Sus scrofa CRTC1 (CREB regulated transcription coactivator 1)

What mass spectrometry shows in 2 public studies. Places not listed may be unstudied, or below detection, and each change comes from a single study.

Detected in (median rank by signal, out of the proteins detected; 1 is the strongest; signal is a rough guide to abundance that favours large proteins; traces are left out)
- cerebral cortex	no. 3100 of 4600 (1 study)
- longissimus dorsi muscle	no. 3300 of 5100 (1 study)

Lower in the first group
- longissimus dorsi muscle of small-body Lijiang pigs | 6 months vs 0 months old, small-body Lijiang pigs | 2× (n=3)